**Receptor protein serine/threonine kinase (ChALK5), Gallus gallus**

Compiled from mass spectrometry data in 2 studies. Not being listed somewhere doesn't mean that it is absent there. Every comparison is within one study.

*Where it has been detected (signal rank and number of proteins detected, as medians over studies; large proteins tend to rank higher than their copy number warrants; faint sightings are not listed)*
DT40 cells	no. 3500 of 6100 (1 study)
chondrogenic micromass culture	no. 4100 of 5900 (1 study)

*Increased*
day 15 vs day 1 of chondrogenic culture [chondrogenic micromass cultures from chicken embryonic limb bud chondroprogenitor cells]: 1.9× (n=3)